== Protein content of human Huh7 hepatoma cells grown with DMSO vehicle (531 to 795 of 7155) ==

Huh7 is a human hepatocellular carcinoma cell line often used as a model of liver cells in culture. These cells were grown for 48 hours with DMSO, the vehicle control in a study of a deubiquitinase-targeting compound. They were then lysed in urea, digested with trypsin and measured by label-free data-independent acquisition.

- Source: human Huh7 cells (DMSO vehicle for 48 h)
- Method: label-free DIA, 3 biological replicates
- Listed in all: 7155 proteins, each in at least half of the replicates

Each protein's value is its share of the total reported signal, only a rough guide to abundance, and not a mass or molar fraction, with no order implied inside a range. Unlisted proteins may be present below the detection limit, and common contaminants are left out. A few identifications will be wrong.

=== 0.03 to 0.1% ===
gene	name
ACLY	ATP-citrate synthase
ACP1	Low molecular weight phosphotyrosine protein phosphatase
AHSA1	Activator of 90 kDa heat shock protein ATPase homolog 1
API5	Apoptosis inhibitor 5
ARCN1	Coatomer subunit delta
ATP5F1C	ATP synthase F(1) complex subunit gamma, mitochondrial
CBX1	Chromobox protein homolog 1
CCAR2	Cell cycle and apoptosis regulator protein 2
COTL1	Coactosin-like protein
CPNE3	Copine-3
CSNK2B	Casein kinase II subunit beta
CSTF2	Cleavage stimulation factor subunit 2
CTNNA1	Catenin alpha-1
DLD	Dihydrolipoyl dehydrogenase, mitochondrial
DLST	Dihydrolipoyllysine-residue succinyltransferase component of 2-oxoglutarate dehydrogenase complex, mitochondrial
DNAJB1	DnaJ homolog subfamily B member 1
ERP29	Endoplasmic reticulum resident protein 29
ESYT2	Extended synaptotagmin-2
FKBP2	Peptidyl-prolyl cis-trans isomerase FKBP2
G6PD	Glucose-6-phosphate 1-dehydrogenase
GCSH	Glycine cleavage system H protein, mitochondrial
GLG1	Golgi apparatus protein 1
HSD17B10	3-hydroxyacyl-CoA dehydrogenase type-2
IDH1	Isocitrate dehydrogenase [NADP] cytoplasmic
MAPRE1	Microtubule-associated protein RP/EB family member 1
NAMPT	Nicotinamide phosphoribosyltransferase
NASP	Nuclear autoantigenic sperm protein
NIP7	60S ribosome subunit biogenesis protein NIP7 homolog
NPM3	Nucleoplasmin-3
PCBD1	Pterin-4-alpha-carbinolamine dehydratase
PDHA1	Pyruvate dehydrogenase E1 component subunit alpha, somatic form, mitochondrial
PPA1	Inorganic pyrophosphatase
PSME1	Proteasome activator complex subunit 1
RALY	RNA-binding protein Raly
RBM14	RNA-binding protein 14
RPL36A	Large ribosomal subunit protein eL42
RTCB	RNA-splicing ligase RtcB homolog
SEC11A	Signal peptidase complex catalytic subunit SEC11A
SF1	Splicing factor 1
SF3B2	Splicing factor 3B subunit 2
SLIRP	SRA stem-loop-interacting RNA-binding protein, mitochondrial
SRSF9	Serine/arginine-rich splicing factor 9
TMED10	Transmembrane emp24 domain-containing protein 10
TPD52L2	Tumor protein D54
TXNRD2	Thioredoxin reductase 2, mitochondrial

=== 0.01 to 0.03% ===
gene	protein name
ABCE1	ATP-binding cassette sub-family E member 1
ACADM	Medium-chain specific acyl-CoA dehydrogenase, mitochondrial
ACTN1	Alpha-actinin-1
ACTR1A	Alpha-centractin
ADH5	Alcohol dehydrogenase class-3
AIMP2	Aminoacyl tRNA synthase complex-interacting multifunctional protein 2
ALDH2	Aldehyde dehydrogenase, mitochondrial
ALDOC	Fructose-bisphosphate aldolase C
ANKRD17	Ankyrin repeat domain-containing protein 17
APRT	Adenine phosphoribosyltransferase
ARPC2	Actin-related protein 2/3 complex subunit 2
ARPC4	Actin-related protein 2/3 complex subunit 4
ASPH	Aspartyl/asparaginyl beta-hydroxylase
ATIC	Bifunctional purine biosynthesis protein ATIC
BCAP31	B-cell receptor-associated protein 31
BCCIP	BRCA2 and CDKN1A-interacting protein
BCLAF1	Bcl-2-associated transcription factor 1
BUB3	Mitotic checkpoint protein BUB3
CAD	Multifunctional protein CAD
CAPN2	Calpain-2 catalytic subunit
CAT	Catalase
CAVIN1	Caveolae-associated protein 1
CDC37	Hsp90 co-chaperone Cdc37
CDH3	Cadherin-3
CDK1	Cyclin-dependent kinase 1
CHORDC1	Cysteine and histidine-rich domain-containing protein 1
CKMT1A	Creatine kinase U-type, mitochondrial
CMC1	COX assembly mitochondrial protein homolog
CNDP2	Cytosolic non-specific dipeptidase
COPA	Coatomer subunit alpha
COX6B1	Cytochrome c oxidase subunit 6B1
COX7A2	Cytochrome c oxidase subunit 7A2, mitochondrial
CUTA	Protein CutA
DDB1	DNA damage-binding protein 1
DDI2	Protein DDI1 homolog 2
DDX42	ATP-dependent RNA helicase DDX42
DHX38	Pre-mRNA-splicing factor ATP-dependent RNA helicase PRP16
DPYSL2	Dihydropyrimidinase-related protein 2
DYNC1H1	Cytoplasmic dynein 1 heavy chain 1
EIF3A	Eukaryotic translation initiation factor 3 subunit A
EIF3F	Eukaryotic translation initiation factor 3 subunit F
EIF3K	Eukaryotic translation initiation factor 3 subunit K
EIF3L	Eukaryotic translation initiation factor 3 subunit L
EIF4G1	Eukaryotic translation initiation factor 4 gamma 1
ELOC	Elongin-C
ESD	S-formylglutathione hydrolase
ETFA	Electron transfer flavoprotein subunit alpha, mitochondrial
FAF2	FAS-associated factor 2
FAM3C	Protein FAM3C
FARSA	Phenylalanine--tRNA ligase alpha subunit
FH	Fumarate hydratase, mitochondrial
FLNB	Filamin-B
FLNC	Filamin-C
FN3KRP	Ketosamine-3-kinase
FUBP3	Far upstream element-binding protein 3
GART	Trifunctional purine biosynthetic protein adenosine-3
GDI2	Rab GDP dissociation inhibitor beta
GLUD1	Glutamate dehydrogenase 1, mitochondrial
GMPS	GMP synthase [glutamine-hydrolyzing]
GNAI2	Guanine nucleotide-binding protein G(i) subunit alpha-2
GNAS	Guanine nucleotide-binding protein G(s) subunit alpha isoforms short
GNB2	Guanine nucleotide-binding protein G(I)/G(S)/G(T) subunit beta-2
GORASP2	Golgi reassembly-stacking protein 2
GRHL1	Grainyhead-like protein 1 homolog
GRPEL1	GrpE protein homolog 1, mitochondrial
GRSF1	G-rich sequence factor 1
HADH	Hydroxyacyl-coenzyme A dehydrogenase, mitochondrial
HADHA	Trifunctional enzyme subunit alpha, mitochondrial
HADHB	Trifunctional enzyme subunit beta, mitochondrial
HDGF	Hepatoma-derived growth factor
HIGD1A	HIG1 domain family member 1A, mitochondrial
HLA-C	HLA class I histocompatibility antigen, C alpha chain
HMGB3	High mobility group protein B3
HNRNPUL1	Heterogeneous nuclear ribonucleoprotein U-like protein 1
HNRNPUL2	Heterogeneous nuclear ribonucleoprotein U-like protein 2
HSD17B4	Peroxisomal multifunctional enzyme type 2
HSPH1	Heat shock protein 105 kDa
IARS1	Isoleucine--tRNA ligase, cytoplasmic
IDH3A	Isocitrate dehydrogenase [NAD] subunit alpha, mitochondrial
IGF2BP3	Insulin-like growth factor 2 mRNA-binding protein 3
IPO5	Importin-5
IST1	IST1 homolog
ISYNA1	Inositol-3-phosphate synthase 1
ITGB4	Integrin beta-4
KARS1	Lysine--tRNA ligase
KPNA2	Importin subunit alpha-1
KRAS	GTPase KRas
LAMA4	Laminin subunit alpha-4
LMAN2	Vesicular integral-membrane protein VIP36
LSM7	U6 snRNA-associated Sm-like protein LSm7
LTA4H	Leukotriene A-4 hydrolase
MANF	Mesencephalic astrocyte-derived neurotrophic factor
MAT2A	S-adenosylmethionine synthase isoform type-2
MCM2	DNA replication licensing factor MCM2
MCM3	DNA replication licensing factor MCM3
MCM4	DNA replication licensing factor MCM4
MCM5	DNA replication licensing factor MCM5
MCM6	DNA replication licensing factor MCM6
MKI67	Proliferation marker protein Ki-67
MOGS	Mannosyl-oligosaccharide glucosidase
MRPL45	Large ribosomal subunit protein mL45
MRPS22	Small ribosomal subunit protein mS22
MSN	Moesin
MT2A	Metallothionein-2
MTHFD2	Bifunctional methylenetetrahydrofolate dehydrogenase/cyclohydrolase, mitochondrial
MYBBP1A	Myb-binding protein 1A
MYL3	Myosin light chain 3
MYOF	Myoferlin
NARS1	Asparagine--tRNA ligase, cytoplasmic
NDUFA2	NADH dehydrogenase [ubiquinone] 1 alpha subcomplex subunit 2
NDUFA4	Cytochrome c oxidase subunit NDUFA4
NDUFAB1	Acyl carrier protein, mitochondrial
NEDD8	Ubiquitin-like protein NEDD8
NHERF1	Na(+)/H(+) exchange regulatory cofactor NHE-RF1
NOLC1	Nucleolar and coiled-body phosphoprotein 1
NOP58	Nucleolar protein 58
NPC2	NPC intracellular cholesterol transporter 2
NPEPPS	Puromycin-sensitive aminopeptidase
NUDC	Nuclear migration protein nudC
NXF3	Nuclear RNA export factor 3
OLA1	Obg-like ATPase 1
PABPN1	Polyadenylate-binding protein 2
PAFAH1B2	Platelet-activating factor acetylhydrolase IB subunit alpha2
PAPSS1	Bifunctional 3'-phosphoadenosine 5'-phosphosulfate synthase 1
PDCD6IP	Programmed cell death 6-interacting protein
PFDN2	Prefoldin subunit 2
PFN2	Profilin-2
PGM2	Phosphopentomutase
PGRMC1	Membrane-associated progesterone receptor component 1
PHF5A	PHD finger-like domain-containing protein 5A
PHF6	PHD finger protein 6
PKN2	Serine/threonine-protein kinase N2
PLOD3	Multifunctional procollagen lysine hydroxylase and glycosyltransferase LH3
POR	NADPH--cytochrome P450 reductase
PPA2	Inorganic pyrophosphatase 2, mitochondrial
PPAT	Amidophosphoribosyltransferase
PPP1CA	Serine/threonine-protein phosphatase PP1-alpha catalytic subunit
PPP2CA	Serine/threonine-protein phosphatase 2A catalytic subunit alpha isoform
PPP2R1A	Serine/threonine-protein phosphatase 2A 65 kDa regulatory subunit A alpha isoform
PRDX4	Peroxiredoxin-4
PRKD2	Serine/threonine-protein kinase D2
PRPF6	Pre-mRNA-processing factor 6
PSAT1	Phosphoserine aminotransferase
PSIP1	PC4 and SFRS1-interacting protein
PSMA3	Proteasome subunit alpha type-3
PSMB3	Proteasome subunit beta type-3
PSMD1	26S proteasome non-ATPase regulatory subunit 1
PSMD3	26S proteasome non-ATPase regulatory subunit 3
PTBP2	Polypyrimidine tract-binding protein 2
PUF60	Poly(U)-binding-splicing factor PUF60
RAB2A	Ras-related protein Rab-2A
RAB6A	Ras-related protein Rab-6A
RANGAP1	Ran GTPase-activating protein 1
RAP1A	Ras-related protein Rap-1A
RARS1	Arginine--tRNA ligase, cytoplasmic
RBM3	RNA-binding protein 3
RBM8A	RNA-binding protein 8A
RCC1	Regulator of chromosome condensation
RPA2	Replication protein A 32 kDa subunit
RPL18A	Large ribosomal subunit protein eL20
RPL22	Large ribosomal subunit protein eL22
RPS29	Small ribosomal subunit protein uS14
RRBP1	Ribosome-binding protein 1
RSL1D1	Ribosomal L1 domain-containing protein 1
RUVBL2	RuvB-like 2
S100A11	Protein S100-A11
S100A4	Protein S100-A4
SAFB	Scaffold attachment factor B1
SAP18	Histone deacetylase complex subunit SAP18
SAR1B	Small COPII coat GTPase SAR1B
SARNP	SAP domain-containing ribonucleoprotein
SCD	Stearoyl-CoA desaturase
SEC61A1	Protein transport protein Sec61 subunit alpha isoform 1
SEC61B	Protein transport protein Sec61 subunit beta
SEPTIN2	Septin-2
SEPTIN7	Septin-7
SERPINH1	Serpin H1
SF3A1	Splicing factor 3A subunit 1
SF3B6	Splicing factor 3B subunit 6
SFXN1	Sideroflexin-1
SLC16A3	Monocarboxylate transporter 4
SLC25A4	ADP/ATP translocase 1
SLC25A6	ADP/ATP translocase 3
SMPD4	Sphingomyelin phosphodiesterase 4
SND1	Staphylococcal nuclease domain-containing protein 1
SNRNP200	U5 small nuclear ribonucleoprotein 200 kDa helicase
SNRPE	Small nuclear ribonucleoprotein E
SNRPF	Small nuclear ribonucleoprotein F
SRRM1	Serine/arginine repetitive matrix protein 1
STK39	STE20/SPS1-related proline-alanine-rich protein kinase
STOML2	Stomatin-like protein 2, mitochondrial
SUCLG1	Succinate--CoA ligase [ADP/GDP-forming] subunit alpha, mitochondrial
SUGT1	Protein SGT1 homolog
SYNGR2	Synaptogyrin-2
SYPL1	Synaptophysin-like protein 1
TAGLN2	Transgelin-2
TARS1	Threonine--tRNA ligase 1, cytoplasmic
TBP	TATA-box-binding protein
TECR	Very-long-chain enoyl-CoA reductase
TES	Testin
TFAM	Transcription factor A, mitochondrial
TFG	Protein TFG
THOC2	THO complex subunit 2
THRAP3	Thyroid hormone receptor-associated protein 3
TMEM33	Transmembrane protein 33
TMX1	Thioredoxin-related transmembrane protein 1
TOMM40	Mitochondrial import receptor subunit TOM40 homolog
TOMM7	Mitochondrial import receptor subunit TOM7 homolog
TPP1	Tripeptidyl-peptidase 1
TPR	Nucleoprotein TPR
TRADD	Tumor necrosis factor receptor type 1-associated DEATH domain protein
TXNDC12	Thioredoxin domain-containing protein 12
TXNRD1	Thioredoxin reductase 1, cytoplasmic
UQCRQ	Cytochrome b-c1 complex subunit 8
VCL	Vinculin
VTA1	Vacuolar protein sorting-associated protein VTA1 homolog
WDR77	Methylosome protein WDR77
YARS1	Tyrosine--tRNA ligase, cytoplasmic
YBX3	Y-box-binding protein 3
ZNF207	BUB3-interacting and GLEBS motif-containing protein ZNF207